== ABC transporter, conserved site (ZMO0572) in Zymomonas mobilis ==

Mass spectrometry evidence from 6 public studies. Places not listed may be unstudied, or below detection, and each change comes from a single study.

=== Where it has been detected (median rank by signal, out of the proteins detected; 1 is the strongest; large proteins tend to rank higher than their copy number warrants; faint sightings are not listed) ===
- cultured cells [rank 550 of 1500 (6 studies, 330 to 700)]

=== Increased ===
- cell pellets of Zymomonas mobilis ZM4 expressing Caulobacter crescentus glycosyl hydrolase GH3 | cellobiose-adapted growth vs glucose growth | 1.5-fold (n=3)
- extracellular fraction (culture supernatant) of Zymomonas mobilis ZM4 expressing Caulobacter crescentus glycosyl hydrolase GH3 | cellobiose-adapted growth vs glucose growth | 2.5-fold (n=3)
- anaerobic minimal-medium cultures of Zymomonas mobilis ZM4 grown on glucose | 6 h vs first sample during ammonium-limited shift to N2 fixation | 2.6-fold (n=3)

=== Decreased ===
- Zymomonas mobilis ZM4 cultures grown anaerobically | 50% hydrolysate vs minimal medium | 1.8-fold (n=3)
- Zymomonas mobilis ZM4 cultures grown anaerobically | 100% hydrolysate vs minimal medium | 2.2-fold (n=3)